**RSU1, Ras suppressor protein 1, Homo sapiens [Q15404] (entries 1 to 258 of 1034)**

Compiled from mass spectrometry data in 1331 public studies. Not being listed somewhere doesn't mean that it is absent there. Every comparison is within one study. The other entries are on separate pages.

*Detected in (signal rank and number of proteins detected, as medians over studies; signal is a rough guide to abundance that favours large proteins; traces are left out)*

blood platelets [#40 of 2600 (4 studies, 33 to 46)]
platelets [#46 of 3100 (7 studies, 38 to 150)]
A2780 cells [#200 of 6100 (4 studies, 100 to 360)]
iPSC-derived endothelial cells [#230 of 6700 (1 study)]
white blood cells [#130 of 2100 (2 studies, 130 to 140)]
colon submucosa/wall [#160 of 3000 (1 study)]
glomeruli [#200 of 3800 (2 studies, 170 to 220)]
synovial membrane [#260 of 7000 (1 study)]
femoral artery [#230 of 3600 (1 study)]
urinary bladder [#260 of 4600 (1 study)]
infrarenal aorta [#200 of 2300 (1 study)]
cancer-associated fibroblasts [#340 of 6700 (2 studies, 280 to 410)]
carotid atherosclerotic plaque [#230 of 3000 (2 studies, 210 to 250)]
SNU-387 cells [#350 of 6300 (2 studies, 320 to 380)]
circulating osteoprogenitor cells [#240 of 2900 (1 study)]
thrombus [#200 of 1800 (2 studies, 170 to 220)]
thoracic aorta [#400 of 6800 (1 study)]
umbilical artery [#120 of 500 (1 study)]
pelvis bone marrow [#400 of 5500 (1 study)]
olfactory neuroepithelial cells [#300 of 2900 (1 study)]
blood outgrowth endothelial cells [#520 of 8300 (1 study)]
endothelial colony forming cells [#520 of 8300 (1 study)]
carotid artery [#200 of 1200 (2 studies, 120 to 280)]
adrenal medulla [#290 of 2400 (1 study)]
glomerulus [#240 of 1600 (6 studies, 160 to 450)]
skin organoid epidermis [#500 of 7100 (1 study)]
lung endothelial cells [#570 of 8500 (1 study)]
HFF-1 cells [#430 of 4700 (4 studies, 410 to 1000)]
liver endothelial cells [#580 of 8400 (1 study)]
lentoid bodies [#600 of 8700 (1 study)]
cardiac endothelial cells [#620 of 8400 (1 study)]
skull bone marrow [#450 of 4300 (1 study)]
seminal vesicle [#300 of 1800 (1 study)]
lung microvascular endothelial cells [#480 of 4600 (1 study)]
rectal cancer [#450 of 4000 (1 study)]
kidney endothelial cells [#660 of 8500 (1 study)]
TIG-3 cells [#590 of 6700 (1 study)]
MEG-01 cells [#620 of 7300 (2 studies, 440 to 800)]
MRC-5 cells (Homo sapiens with Simian adenovirus Y25 with Severe acute respiratory syndrome coronavirus 2) [#560 of 5900 (1 study)]
Tig120 fibroblasts [#430 of 3500 (1 study)]
cardiac fibroblasts [#420 of 3200 (2 studies, 110 to 720)]
left ventricle [#530 of 5000 (5 studies, 440 to 1400)]
bone marrow mesenchymal stem cells [#470 of 4000 (3 studies, 140 to 850)]
appendix [#340 of 2000 (1 study)]
subcutaneous adipose tissue [#420 of 3100 (4 studies, 220 to 640)]
MNT-1 cells [#590 of 5800 (2 studies, 500 to 680)]
gingival fibroblasts (Homo sapiens with Human alphaherpesvirus 1) [#560 of 5200 (1 study)]
bone marrow mesenchymal progenitor cells [#460 of 3500 (1 study)]
dermal lymphatic endothelial cells [#530 of 4600 (1 study)]
HFFF-TERT fibroblasts [#660 of 6900 (2 studies, 620 to 690)]
SW1990 cells [#660 of 7000 (1 study)]
mobilized peripheral blood CD34+ cells [#720 of 8300 (1 study)]
aortic valve [#490 of 3800 (1 study)]
intermediate monocytes [#510 of 4100 (1 study)]
dermal fibroblasts [#590 of 5300 (10 studies, middle half 360 to 650)]
HFFF-TERT fibroblasts (Homo sapiens with Vaccinia virus) [#670 of 6900 (2 studies, 670 to 680)]
left atrium [#590 of 5300 (1 study)]
adipose-derived stem cells [#460 of 3100 (1 study)]
BJ fibroblasts [#410 of 2500 (1 study)]
right ventricle myocardium [#430 of 2600 (1 study)]
heart left ventricle [#460 of 3100 (5 studies, 390 to 1300)]
vertebra bone marrow [#610 of 5400 (1 study)]
leukemic stem/progenitor cells [#740 of 7800 (1 study)]
mature monocyte-derived dendritic cells (Homo sapiens with human herpesvirus 1) [#510 of 3800 (1 study)]
TEX cells [#690 of 6800 (1 study)]
ChiPS4 cells [#530 of 3900 (1 study)]
articular chondrocytes [#720 of 7200 (1 study)]
LX-2 cells [#730 of 7300 (2 studies, 520 to 930)]
brain endothelial cells [#790 of 8500 (1 study)]
mural thrombus [#360 of 1700 (1 study)]
cholangiocytes [#750 of 7500 (1 study)]
muscle-tendon tissue [#480 of 3000 (1 study)]
bone marrow stromal cells [#460 of 2800 (2 studies, 320 to 600)]
cartilage chondrocytes [#480 of 3100 (1 study)]
HEL92.1.7 cells [#660 of 5800 (1 study)]
HFFF2 cells [#720 of 6700 (1 study)]
U-87 MG cells [#750 of 7400 (3 studies, 470 to 1400)]
iPSC-derived macrophages [#590 of 4500 (4 studies, 510 to 880)]
SNU-423 cells [#710 of 6600 (1 study)]
SGBS preadipocytes [#450 of 2600 (1 study)]
BJ-5ta cells [#710 of 6400 (1 study)]
microglia [#780 of 7200 (1 study)]
mesangial cells [#760 of 6800 (1 study)]
HFF-1 cells (Homo sapiens with Monkeypox virus) [#500 of 3000 (1 study)]
T24 cells [#810 of 7700 (2 studies, 520 to 1100)]
pancreatic neuroendocrine neoplasm [#780 of 7000 (1 study)]
coronary artery [#280 of 880 (1 study)]
skull [#600 of 4200 (2 studies, 530 to 680)]
leukocytes [#280 of 880 (1 study)]
mature monocyte-derived dendritic cells [#580 of 3800 (1 study)]
hTERT RPE-1 cells [#790 of 7100 (3 studies, 700 to 980)]
peripheral nerve [#200 of 450 (1 study)]
AC16 cells [#760 of 6500 (2 studies, 590 to 940)]
coronary artery endothelial cells [#590 of 3900 (4 studies, 180 to 840)]
brown adipocytes [#520 of 3100 (1 study)]
gastric tumor stroma [#370 of 1500 (1 study)]
mature monocyte-derived dendritic cells (Homo sapiens with human herpesvirus 2) [#590 of 3800 (1 study)]
adipocytes [#590 of 3700 (2 studies, 330 to 840)]
CHME3 cells [#590 of 3800 (1 study)]
fibroblasts (Homo sapiens with Murine respirovirus) [#820 of 7300 (1 study)]
monocyte-derived mature dendritic cells (Homo sapiens with Human alphaherpesvirus 2) [#600 of 3900 (1 study)]
renal proximal tubular epithelial cells (Homo sapiens with BK polyomavirus) [#840 of 7500 (1 study)]
pancreatic tumor stroma [#430 of 1900 (1 study)]
bone marrow mesenchymal stromal cells [#680 of 4800 (2 studies, 590 to 770)]
luminal progenitor cells [#750 of 5800 (1 study)]
MRC-5 cells [#590 of 3500 (3 studies, 510 to 870)]
tumor [#780 of 6200 (1 study)]
fibroblasts [#750 of 5700 (6 studies, 490 to 1400)]
kidney tubular epithelial cells [#960 of 9200 (1 study)]
mitral valve [#430 of 1900 (2 studies, 320 to 550)]
right atrium [#730 of 5200 (2 studies, 650 to 800)]
pheochromocytoma cells [#610 of 3600 (1 study)]
pelvis [#750 of 5400 (1 study)]
renal proximal tubular epithelial cells [#880 of 7500 (1 study)]
osteoblasts [#850 of 7100 (1 study)]
dermal microvascular endothelial cells [#840 of 6700 (2 studies, 480 to 1200)]
IMR-90 cells [#880 of 7500 (1 study)]
SET-2 cells [#800 of 5900 (1 study)]
monocyte-derived mature dendritic cells (Homo sapiens with Human alphaherpesvirus 1) [#650 of 3900 (1 study)]
HFFF-TERT fibroblasts (Homo sapiens with human cytomegalovirus) [#800 of 5800 (1 study)]
lung tumor [#730 of 4700 (5 studies, 530 to 1400)]
endometrial stromal cells [#380 of 1300 (1 study)]
myoblasts [#550 of 2700 (2 studies, 390 to 710)]
MelJuSo cells [#870 of 6700 (1 study)]
iPSC-derived microglia [#740 of 4800 (4 studies, 520 to 1000)]
vertebra [#810 of 5700 (1 study)]
DKFZ-BT40 cells [#800 of 5600 (1 study)]
fibroblasts (Homo sapiens with human cytomegalovirus) [#870 of 6600 (1 study)]
paraganglioma [#630 of 3500 (1 study)]
occipital artery [#700 of 4200 (1 study)]
uterosacral ligament [#320 of 870 (1 study)]
cultured breast cell line [#910 of 6900 (1 study)]
interventricular septum [#810 of 5400 (1 study)]
left ventricle myocardium [#580 of 2700 (2 studies, 530 to 630)]
trigeminal ganglion [#530 of 2300 (1 study)]
visceral adipose tissue [#530 of 2300 (3 studies, 350 to 630)]
EGI-1 cells [#860 of 5800 (1 study)]
prostate [#570 of 2500 (4 studies, 160 to 1900)]
SK-MEL-239 cells [#780 of 4700 (1 study)]
aortic smooth muscle cells [#830 of 5300 (1 study)]
mammary gland [#350 of 950 (1 study)]
monocyte-derived mature dendritic cells [#710 of 3900 (1 study)]
KGN cells [#730 of 4100 (3 studies, 600 to 1200)]
myoblasts (Homo sapiens with Zika virus) [#660 of 3300 (1 study)]
hTERT-BJ-5ta fibroblasts [#560 of 2300 (1 study)]
skin fibroblasts [#740 of 4100 (9 studies, middle half 480 to 1100)]
Hs68 cells [#400 of 1200 (1 study)]
EA.hy926 cells [#1000 of 7900 (2 studies, 660 to 1400)]
blood [#540 of 2200 (2 studies, 410 to 680)]
placental villi (Homo sapiens with Zika virus) [#660 of 3200 (1 study)]
DAOY cells [#900 of 5900 (2 studies, 540 to 1300)]
cancer cell lines [#980 of 6900 (2 studies, 890 to 1100)]
HUVEC [#920 of 6000 (7 studies, 320 to 1300)]
testis [#900 of 5700 (1 study)]
internal thoracic artery endothelial cells [#650 of 3000 (1 study)]
1BR3-hTERT cells [#1000 of 7400 (1 study)]
WI-38 cells [#600 of 2500 (1 study)]
mesenchymal stem cells [#820 of 4800 (4 studies, 710 to 1300)]
pancreatic tumor [#850 of 5100 (4 studies, 480 to 1000)]
monocyte-derived macrophages [#740 of 3900 (10 studies, middle half 590 to 960)]
BEAS-2B cells [#860 of 5100 (2 studies, 740 to 970)]
neutrophils [#640 of 2900 (5 studies, 270 to 800)]
lung [#690 of 3200 (10 studies, middle half 560 to 830)]
red blood cells [#320 of 700 (2 studies)]
ME-1 cells [#920 of 5800 (1 study)]
nucleus pulposus [#350 of 830 (1 study)]
liver metastasis [#1000 of 7000 (1 study)]
A549 cells (Homo sapiens with Simian adenovirus Y25 with Severe acute respiratory syndrome coronavirus 2) [#980 of 6400 (1 study)]
HMC3 cells [#1100 of 8100 (2 studies, 830 to 1400)]
1321N1 cells [#1300 of 11000 (1 study)]
DU145 cells [#980 of 6200 (2 studies, 690 to 1300)]
head and neck squamous cell carcinoma tumor [#1200 of 9200 (1 study)]
meninges [#650 of 2800 (2 studies, 560 to 740)]
cerebral thrombus [#290 of 530 (1 study)]
sural nerve [#380 of 920 (1 study)]
RPE1 cells [#770 of 3800 (4 studies, 670 to 1400)]
placental villi [#710 of 3200 (1 study)]
teratoma [#740 of 3400 (1 study)]
dental pulp stem cells [#830 of 4400 (1 study)]
aortic endothelial cells [#990 of 6100 (2 studies, 710 to 1300)]
limbal epithelial stem cells [#810 of 4100 (1 study)]
metastatic tumor [#580 of 2100 (1 study)]
placenta [#570 of 2000 (2 studies, 440 to 700)]
Hs 578T cells [#960 of 5600 (2 studies, 940 to 990)]
iPSC-derived cardiomyocytes [#990 of 6000 (7 studies, 730 to 2400)]
menstrual blood-derived mesenchymal stem cells [#460 of 1300 (1 study)]
brain microvascular endothelial cells [#900 of 4900 (5 studies, 790 to 980)]
coronary artery smooth muscle cells [#780 of 3600 (2 studies, 420 to 1100)]
OV81.2 cells [#1100 of 7200 (1 study)]
HMy2.C1R cells [#1100 of 7700 (1 study)]
bone marrow-derived mesenchymal stromal cells [#330 of 650 (1 study)]
right atrial appendage [#820 of 3900 (1 study)]
placenta barrier model [#1100 of 7000 (1 study)]
colon [#880 of 4300 (8 studies, middle half 510 to 1200)]
SaOS-2 cells [#980 of 5400 (2 studies, 960 to 1000)]
spleen [#760 of 3200 (1 study)]
HPAC cells [#1100 of 6100 (1 study)]
gingival crevicular fluid (Homo sapiens with microbial community) [#670 of 2500 (1 study)]
breast [#640 of 2300 (6 studies, 370 to 1100)]
A549 cells (Homo sapiens with Influenza B virus) [#990 of 5300 (1 study)]
blood plasma [#340 of 640 (5 studies, 260 to 400)]
meningioma [#550 of 1600 (2 studies, 400 to 700)]
H1299 cells [#1200 of 7300 (3 studies, 1000 to 1400)]
tumor-associated macrophages [#930 of 4700 (2 studies, 720 to 1100)]
BT40 cells [#930 of 4600 (1 study)]
HFF-1 cells (Homo sapiens with Human betaherpesvirus 5) [#980 of 5100 (1 study)]
Panc-1 cells [#1100 of 6200 (6 studies, 520 to 1200)]
HUVEC-CS cells [#1100 of 5900 (1 study)]
LPS141 cells [#1100 of 6600 (1 study)]
foreskin fibroblasts [#760 of 3000 (3 studies, 160 to 1000)]
kidney tubulointerstitium [#1100 of 6800 (1 study)]
AGS cells [#1000 of 5300 (3 studies, 900 to 1100)]
endothelial cells [#920 of 4300 (1 study)]
esophagus [#950 of 4600 (4 studies, 650 to 1400)]
monocyte-derived dendritic cells [#650 of 2100 (1 study)]
HFE145 cells [#690 of 2400 (1 study)]
thyroid gland [#900 of 4000 (3 studies, 880 to 1100)]
vestibular schwannoma [#330 of 530 (1 study)]
colon mucosa [#870 of 3700 (4 studies, 240 to 1400)]
RCC4 cells [#1100 of 6300 (1 study)]
epidermis of skin equivalent [#860 of 3700 (1 study)]
blood neutrophils [#840 of 3500 (10 studies, middle half 660 to 890)]
KURAMOCHI cells [#1000 of 5100 (1 study)]
NP/inner annulus fibrosus [#450 of 990 (1 study)]
cardiac organoids [#1000 of 5200 (2 studies, 790 to 1300)]
KM12C cells [#1200 of 6800 (1 study)]
lymph node perfusate [#550 of 1500 (1 study)]
valve interstitial cells [#1300 of 7600 (1 study)]
liver sinusoidal endothelial cells [#1200 of 6800 (1 study)]
Calu-3 cells (Homo sapiens with Severe acute respiratory syndrome coronavirus 2) [#1200 of 7400 (4 studies, 1200 to 2300)]
kidney cortex [#1000 of 4600 (2 studies, 930 to 1100)]
KM12SM cells [#1200 of 6700 (1 study)]
epidermal keratinocytes [#530 of 1300 (1 study)]
fibroblastic foci [#660 of 2000 (2 studies, 590 to 730)]
bile duct [#770 of 2800 (2 studies, 590 to 960)]
retinal pigment epithelium [#1200 of 7100 (1 study)]
hCMEC/D3 cells [#1100 of 5500 (2 studies, 1000 to 1200)]
adrenal gland [#1200 of 6300 (3 studies, 550 to 1400)]
umbilical vein endothelial cells [#1100 of 5400 (5 studies, 620 to 1300)]
anus [#760 of 2600 (1 study)]
glioblastoma cells [#1100 of 5000 (6 studies, 130 to 1600)]
SW1463 cells [#1400 of 8600 (1 study)]
CD4+CCR6+ T cells [#1100 of 5000 (1 study)]
astrocytes [#1000 of 4800 (2 studies, 810 to 1300)]
myotubes [#760 of 2500 (3 studies, 530 to 920)]
inner annulus fibrosus [#470 of 970 (1 study)]
podocytes [#780 of 2700 (2 studies, 570 to 990)]
colorectal tumor [#970 of 4000 (5 studies, 310 to 2100)]
THP-1 macrophages (Homo sapiens with Vaccinia virus) [#1300 of 7200 (1 study)]
intestinal organoid monolayers (Homo sapiens with microbial community) [#1200 of 6300 (1 study)]
skin [#900 of 3400 (11 studies, middle half 750 to 1200)]
NCI-H23 cells [#1100 of 5400 (2 studies, 710 to 1500)]
HFFF2 cells (Homo sapiens with Human betaherpesvirus 5) [#1300 of 6800 (1 study)]
bile [#690 of 2000 (2 studies, 440 to 950)]
H1792 cells [#830 of 2900 (1 study)]
HFFF-TERT fibroblasts (Homo sapiens with Human betaherpesvirus 5) [#1300 of 7000 (2 studies, 570 to 2000)]
ovarian tumor [#1300 of 7300 (3 studies, 940 to 1400)]
synovial fibroblasts [#1000 of 4100 (2 studies, 840 to 1200)]